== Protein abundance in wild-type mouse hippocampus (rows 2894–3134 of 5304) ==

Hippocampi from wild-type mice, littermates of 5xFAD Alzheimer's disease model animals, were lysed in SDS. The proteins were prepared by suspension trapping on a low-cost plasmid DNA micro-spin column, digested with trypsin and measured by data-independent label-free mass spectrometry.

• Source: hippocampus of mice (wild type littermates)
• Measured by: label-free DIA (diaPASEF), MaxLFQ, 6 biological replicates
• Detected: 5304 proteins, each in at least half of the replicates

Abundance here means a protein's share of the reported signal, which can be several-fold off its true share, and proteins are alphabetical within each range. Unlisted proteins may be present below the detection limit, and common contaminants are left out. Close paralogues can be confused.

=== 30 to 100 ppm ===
2410002F23Rik (RIKEN cDNA 2410002F23 gene) [Q3TE80]; Aars2 (Alanine--tRNA ligase, mitochondrial) [Q14CH7]; Abca2 (ATP-binding cassette sub-family A member 2) [P41234]; Abcf1 (ATP-binding cassette sub-family F member 1) [Q6P542]; Abl2 (Tyrosine-protein kinase ABL2) [Q4JIM5]; Acaca (Acetyl-CoA carboxylase 1) [Q5SWU9]; Acan (Aggrecan core protein) [Q61282]; Acap2 (Arf-GAP with coiled-coil, ANK repeat and PH domain-containing protein 2) [Q6ZQK5]; Acbd5 (Acyl-CoA-binding domain-containing protein 5) [Q5XG73]; Acsl4 (Long-chain-fatty-acid--CoA ligase 4) [Q9QUJ7]; Adck1 (AarF domain-containing protein kinase 1) [Q9D0L4]; Adcy2 (Adenylate cyclase type 2) [Q80TL1]; Adrm1 (Proteasomal ubiquitin receptor ADRM1) [Q9JKV1]; Agpat5 (1-acyl-sn-glycerol-3-phosphate acyltransferase epsilon) [Q9D1E8]; Agps (Alkyldihydroxyacetonephosphate synthase, peroxisomal) [Q8C0I1]; Alad (Delta-aminolevulinic acid dehydratase) [P10518]; Alpl (Alkaline phosphatase, tissue-nonspecific isozyme) [P09242]; Apbb1 (Amyloid beta precursor protein binding family B member 1) [Q9QXJ1]; Apeh (Acylamino-acid-releasing enzyme) [Q8R146]; Apod (Apolipoprotein D) [P51910].
Arfgap2 (ADP-ribosylation factor GTPase-activating protein 2) [Q99K28]; Arfgef2 (Brefeldin A-inhibited guanine nucleotide-exchange protein 2) [A2A5R2]; Arfgef3 (Brefeldin A-inhibited guanine nucleotide-exchange protein 3) [Q3UGY8]; Armc6 (Armadillo repeat-containing protein 6) [Q8BNU0]; Armcx3 (Armadillo repeat-containing X-linked protein 3) [Q8BHS6]; Arvcf (Splicing regulator ARVCF) [P98203]; Atg5 (Autophagy protein 5) [Q99J83]; Atrn (Attractin) [Q9WU60]; Babam1 (BRISC and BRCA1-A complex member 1) [Q3UI43]; Baiap3 (BAI1-associated protein 3) [Q80TT2]; Bcat2 (Branched-chain-amino-acid aminotransferase, mitochondrial) [O35855]; Bmerb1 (bMERB domain-containing protein 1) [Q8R1Y2]; Bnip3l (BCL2/adenovirus E1B 19 kDa protein-interacting protein 3-like) [Q9Z2F7]; Bpnt2 (Golgi-resident adenosine 3',5'-bisphosphate 3'-phosphatase) [Q80V26]; Brinp2 (BMP/retinoic acid-inducible neural-specific protein 2) [Q6DFY8]; Btf3l4 (Transcription factor BTF3 homolog 4) [Q9CQH7]; Cald1 (Caldesmon 1) [E9QA15]; Camkk2 (Calcium/calmodulin-dependent protein kinase kinase 2) [Q8C078]; Capn1 (Calpain-1 catalytic subunit) [O35350]; Carhsp1 (Calcium-regulated heat stable protein 1) [Q9CR86].
Cars1 (Cysteine--tRNA ligase, cytoplasmic) [Q9ER72]; Ccdc92 (Coiled-coil domain-containing protein 92) [Q8VDN4]; Ccp110 (Centriolar coiled-coil protein of 110 kDa) [Q7TSH4]; Ccz1 (Vacuolar fusion protein CCZ1 homolog) [Q8C1Y8]; Cep170b (Centrosomal protein of 170 kDa protein B) [Q80U49]; Cfap36 (Cilia- and flagella-associated protein 36) [Q8C6E0]; Chga (Chromogranin-A) [P26339]; Chmp7 (Charged multivesicular body protein 7) [Q8R1T1]; Clasp1 (CLIP-associating protein 1) [Q80TV8]; Cmas (N-acylneuraminate cytidylyltransferase) [Q99KK2]; Cnnm3 (Metal transporter CNNM3) [Q32NY4]; Cnot1 (CCR4-NOT transcription complex subunit 1) [Q6ZQ08]; Cpm (Carboxypeptidase M) [Q80V42]; Czib (CXXC motif containing zinc binding protein) [Q8BHG2]; Diaph1 (Protein diaphanous homolog 1) [O08808]; Diaph2 (Protein diaphanous homolog 2) [O70566]; Dip2c (DMAP-interaction domain-containing protein) [E9PWR4]; Dnaja4 (DnaJ homolog subfamily A member 4) [Q9JMC3]; Dnajb14 (DnaJ homolog subfamily B member 14) [Q149L6]; Dpp7 (Dipeptidyl peptidase 2) [Q9ET22].
Dpy30 (Protein dpy-30 homolog) [Q99LT0]; Edf1 (Endothelial differentiation-related factor 1) [Q9JMG1]; Eif2a (Eukaryotic translation initiation factor 2A) [Q8BJW6]; Eif3d (Eukaryotic translation initiation factor 3 subunit D) [O70194]; Elavl4 (ELAV-like protein 4) [Q61701]; ENSMUSG00000116563 (Predicted gene, 56451) [A0A338P6I9]; Evl (Ena/VASP-like protein) [P70429]; Fermt2 (Fermitin family homolog 2) [Q8CIB5]; Fgf1 (Fibroblast growth factor 1) [P61148]; Fn3k (Fructosamine-3-kinase) [Q9ER35]; G3bp1 (Ras GTPase-activating protein-binding protein 1) [P97855]; Galk1 (Galactokinase) [Q9R0N0]; Gapvd1 (GTPase-activating protein and VPS9 domain-containing protein 1) [Q6PAR5]; Gart (Trifunctional purine biosynthetic protein adenosine-3) [Q64737]; Gclc (Glutamate--cysteine ligase catalytic subunit) [P97494]; Gcn1 (Stalled ribosome sensor GCN1) [E9PVA8]; Gfra1 (GDNF family receptor alpha-1) [P97785]; Gfra2 (GDNF family receptor alpha-2) [O08842]; Golm2 (Protein GOLM2) [Q6P2L7]; Golph3 (Golgi phosphoprotein 3) [Q9CRA5].
Gpaa1 (GPI-anchor transamidase component GPAA1) [Q9WTK3]; Gramd1b (Protein Aster-B) [Q80TI0]; Grcc10 (Protein C10) [O35127]; H1-5 (Histone H1.5) [P43276]; H2ac4/H2ac6/H2ac7/… (Histone H2A type 1-B) [C0HKE1]; Hltf (Helicase-like transcription factor) [Q6PCN7]; Hnmt (Histamine N-methyltransferase) [Q91VF2]; Hnrnph1 (Heterogeneous nuclear ribonucleoprotein H) [O35737]; Hook3 (Protein Hook homolog 3) [Q8BUK6]; Hscb (Iron-sulfur cluster co-chaperone protein HscB) [Q8K3A0]; Hspbp1 (Hsp70-binding protein 1) [Q99P31]; Huwe1 (E3 ubiquitin-protein ligase HUWE1) [Q7TMY8]; Ilf3 (Interleukin enhancer-binding factor 3) [Q9Z1X4]; Iscu (Iron-sulfur cluster assembly enzyme ISCU) [Q9D7P6]; Kcnb1 (Potassium voltage-gated channel subfamily B member 1) [Q03717]; Kcnc3 (Voltage-gated potassium channel KCNC3) [Q63959]; Kcnj13 (Inward rectifier potassium channel 13) [P86046]; Kcnj4 (Inward rectifier potassium channel 4) [P52189]; Kcnt2 (Potassium channel subfamily T member 2) [D3Z649]; Kctd4 (BTB/POZ domain-containing protein KCTD4) [Q9D7X1].
Kidins220 (ANK_REP_REGION domain-containing protein) [E9Q9B7]; Kif3a (Kinesin-like protein KIF3A) [P28741]; Lamtor2 (Ragulator complex protein LAMTOR2) [Q9JHS3]; Larp1 (La-related protein 1) [Q6ZQ58]; Lclat1 (Lysocardiolipin acyltransferase 1) [Q3UN02]; Lingo2 (Leucine-rich repeat and immunoglobulin-like domain-containing nogo receptor-interacting protein 2) [Q3URE9]; Llgl1 (Lethal(2) giant larvae protein homolog 1) [Q80Y17]; Lmnb2 (Lamin-B2) [P21619]; Lrfn3 (Leucine-rich repeat and fibronectin type-III domain-containing protein 3) [Q8BLY3]; Lrfn4 (Leucine-rich repeat and fibronectin type-III domain-containing protein 4) [Q80XU8]; Lrp1b (Low-density lipoprotein receptor-related protein 1B) [Q9JI18]; Lrrc8c (Volume-regulated anion channel subunit LRRC8C) [Q8R502]; Lzts3 (Leucine zipper putative tumor suppressor 3) [A2AHG0]; Map7 (Ensconsin) [O88735]; Mark1 (Serine/threonine-protein kinase MARK1) [Q8VHJ5]; Mast3 (Microtubule-associated serine/threonine-protein kinase 3) [Q3U214]; Matr3 (Matrin-3) [Q8K310]; Mertk (Tyrosine-protein kinase Mer) [Q60805]; Mettl26 (Methyltransferase-like 26) [Q9DCS2]; Mfn1 (Mitofusin-1) [Q811U4].
MGI:2444899 (Uncharacterized protein KIAA0930 homolog) [Q3UE31]; Mix23 (Protein MIX23) [Q8R3Q6]; Mon2 (Protein MON2 homolog) [Q80TL7]; Mrpl1 (Large ribosomal subunit protein uL1m) [Q99N96]; Mrpl11 (Large ribosomal subunit protein uL11m) [Q9CQF0]; Mrpl14 (Large ribosomal subunit protein uL14m) [Q9D1I6]; Mrpl3 (Large ribosomal subunit protein uL3m) [Q99N95]; Mrpl4 (Large ribosomal subunit protein uL4m) [Q9DCU6]; Mrpl43 (Large ribosomal subunit protein mL43) [Q99N89]; Mrps10 (Small ribosomal subunit protein uS10m) [Q80ZK0]; Mrps11 (Small ribosomal subunit protein uS11m) [Q9DCA2]; Mrps21 (Small ribosomal subunit protein bS21m) [P58059]; Mrps35 (Small ribosomal subunit protein mS35) [Q8BJZ4]; Mrps5 (Small ribosomal subunit protein uS5m) [Q99N87]; Mrps9 (Small ribosomal subunit protein uS9m) [Q9D7N3]; Mrtfb (Myocardin-related transcription factor B) [P59759]; Mtmr7 (Phosphatidylinositol-3-phosphate phosphatase MTMR7) [Q9Z2C9]; Napepld (N-acyl-phosphatidylethanolamine-hydrolyzing phospholipase D) [Q8BH82]; Ndufaf7 (Protein arginine methyltransferase NDUFAF7, mitochondrial) [Q9CWG8]; Nipal3 (NIPA-like protein 3) [Q8BGN5].
Nova2 (RNA-binding protein Nova-2) [A0A1W2P872]; Npc1 (NPC intracellular cholesterol transporter 1) [O35604]; Nsg2 (Neuronal vesicle trafficking-associated protein 2) [P47759]; Nt5c3a (Cytosolic 5'-nucleotidase 3A) [Q9D020]; Ntng1 (Netrin-G1) [Q8R4G0]; Nudt9 (ADP-ribose pyrophosphatase, mitochondrial) [Q8BVU5]; P33monox (Putative monooxygenase p33MONOX) [Q9DBN4]; Pcbp3 (Poly(rC)-binding protein 3) [P57722]; Pcdh10 (Protocadherin 10) [E9PXQ7]; Pde10a (cAMP and cAMP-inhibited cGMP 3',5'-cyclic phosphodiesterase 10A) [Q8CA95]; Pde6d (Retinal rod rhodopsin-sensitive cGMP 3',5'-cyclic phosphodiesterase subunit delta) [O55057]; Pex5 (Peroxisomal targeting signal 1 receptor) [O09012]; Pgam2 (Phosphoglycerate mutase 2) [O70250]; Pick1 (PRKCA-binding protein) [Q62083]; Pik3r4 (Phosphoinositide 3-kinase regulatory subunit 4) [Q8VD65]; Plaa (Phospholipase A-2-activating protein) [P27612]; Plekha5 (Pleckstrin homology domain-containing, family A member 5) [E9Q6H8]; Ppp1r12a (Protein phosphatase 1 regulatory subunit 12A) [Q9DBR7]; Ppp2r2d (Serine/threonine-protein phosphatase 2A 55 kDa regulatory subunit B delta isoform) [Q925E7]; Ppp2r5b (Serine/threonine-protein phosphatase 2A 56 kDa regulatory subunit beta isoform) [Q6PD28].
Ppp6r3 (Serine/threonine-protein phosphatase 6 regulatory subunit 3) [Q922D4]; Prkaa1 (5'-AMP-activated protein kinase catalytic subunit alpha-1) [Q5EG47]; Prrc2c (Protein PRRC2C) [Q3TLH4]; Ptdss1 (Phosphatidylserine synthase 1) [Q99LH2]; Ptgr3 (Prostaglandin reductase-3) [Q8BGC4]; Ptma (Prothymosin alpha) [P26350]; Ptprk (Receptor-type tyrosine-protein phosphatase kappa) [P35822]; Rabep1 (Rab GTPase-binding effector protein 1) [O35551]; Rabgap1 (Rab GTPase-activating protein 1) [A2AWA9]; Rae1 (mRNA export factor) [Q8C570]; Ralbp1 (RalA-binding protein 1) [Q62172]; Raph1 (Ras association (RalGDS/AF-6) and pleckstrin homology domains 1) [F2Z3U3]; Rasa1 (RAS p21 protein activator 1) [E9PYG6]; Rasgrf1 (Ras-specific guanine nucleotide-releasing factor 1) [P27671]; Rbbp7 (Histone-binding protein RBBP7) [Q60973]; Rcan1 (Calcipressin-1) [Q9JHG6]; Rdh11 (Retinol dehydrogenase 11) [Q9QYF1]; Retreg2 (Reticulophagy regulator 2) [Q6NS82]; Rgs12 (Regulator of G-protein signaling 12) [Q8CGE9]; Rlbp1 (Retinaldehyde-binding protein 1) [Q9Z275].
Rnf214 (RING finger protein 214) [Q8BFU3]; Scg3 (Secretogranin-3) [P47867]; Scyl2 (SCY1-like protein 2) [Q8CFE4]; Sec63 (Translocation protein SEC63 homolog) [Q8VHE0]; Sema4a (Semaphorin-4A) [Q62178]; Septin10 (Septin-10) [Q8C650]; Serpine2 (Glia-derived nexin) [Q07235]; Shfl (Shiftless antiviral inhibitor of ribosomal frameshifting protein homolog) [Q8CAK3]; Slc15a2 (Solute carrier family 15 member 2) [Q9ES07]; Slc25a14 (Brain mitochondrial carrier protein 1) [Q9Z2B2]; Slc25a24 (Mitochondrial adenyl nucleotide antiporter SLC25A24) [Q8BMD8]; Slc25a44 (Solute carrier family 25 member 44) [Q8BGF9]; Slc6a2 (Sodium-dependent noradrenaline transporter) [O55192]; Sms (Spermine synthase) [P97355]; Snap23 (Synaptosomal-associated protein 23) [O09044]; Spata2l (Spermatogenesis-associated protein 2-like protein) [Q8BNN1]; Spock1 (Testican-1) [Q62288]; Srsf6 (Serine/arginine-rich splicing factor 6) [Q3TWW8]; Stk25 (Serine/threonine-protein kinase 25) [Q9Z2W1]; Sv2c (Synaptic vesicle glycoprotein 2C) [Q69ZS6].
Tenm3 (Teneurin-3) [Q9WTS6]; Tgfbrap1 (Transforming growth factor-beta receptor-associated protein 1) [Q3UR70]; Tln1 (Talin-1) [P26039]; Tmcc1 (Transmembrane and coiled-coil domains protein 1) [Q69ZZ6]; Tmod1 (Tropomodulin-1) [P49813]; Tnfrsf21 (Tumor necrosis factor receptor superfamily member 21) [Q9EPU5]; Tnpo3 (Transportin-3) [Q6P2B1]; Tpp1 (Tripeptidyl-peptidase 1) [O89023]; Trappc2 (Trafficking protein particle complex subunit 2) [Q9CQP2]; Trappc6b (Trafficking protein particle complex subunit 6B) [Q9D289]; Tsnax (Translin-associated protein X) [Q9QZE7]; Tspan9 (Tetraspanin-9) [Q8BJU2]; Ttc1 (Tetratricopeptide repeat protein 1) [Q91Z38]; Tubg1 (Tubulin gamma-1 chain) [P83887]; Txndc9 (Thioredoxin domain-containing protein 9) [Q9CQ79]; Uba2 (SUMO-activating enzyme subunit 2) [Q9Z1F9]; Ube3a (Ubiquitin-protein ligase E3A) [O08759]; Usp15 (Ubiquitin carboxyl-terminal hydrolase 15) [Q8R5H1]; Usp32 (Ubiquitin carboxyl-terminal hydrolase 32) [F8VPZ3]; Vamp4 (Vesicle-associated membrane protein 4) [O70480].
Vipas39 (Spermatogenesis-defective protein 39 homolog) [Q8BGQ1]; Vps13a (Intermembrane lipid transfer protein VPS13A) [Q5H8C4]; Vps25 (Vacuolar protein-sorting-associated protein 25) [Q9CQ80]; Vps36 (Vacuolar protein-sorting-associated protein 36) [Q91XD6]; Wdr11 (WD repeat-containing protein 11) [Q8K1X1]; Yjefn3 (YjeF N-terminal domain-containing protein 3) [F6W8I0]; Ythdf3 (YTH domain-containing family protein 3) [Q8BYK6]; Zdhhc17 (Palmitoyltransferase ZDHHC17) [Q80TN5].

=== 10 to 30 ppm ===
Abhd11 (sn-1-specific diacylglycerol lipase ABHD11) [Q8K4F5]; Ankrd63 (Ankyrin repeat domain-containing protein 63) [A2ARS0]; Cirbp (Cold-inducible RNA-binding protein) [P60824]; Commd3 (COMM domain-containing protein 3) [Q63829]; Dcun1d1 (DCN1-like protein 1) [Q9QZ73]; Mien1 (Migration and invasion enhancer 1) [Q9CQ86]; Nectin3 (Nectin-3) [Q9JLB9]; Nit1 (Deaminated glutathione amidase) [Q8VDK1]; Pisd (Phosphatidylserine decarboxylase proenzyme, mitochondrial) [Q8BSF4]; Psme1 (Proteasome activator complex subunit 1) [P97371]; Sel1l (Protein sel-1 homolog 1) [Q9Z2G6]; Ube2e2 (Ubiquitin-conjugating enzyme E2 E2) [Q91W82]; Ube2k (Ubiquitin-conjugating enzyme E2 K) [P61087].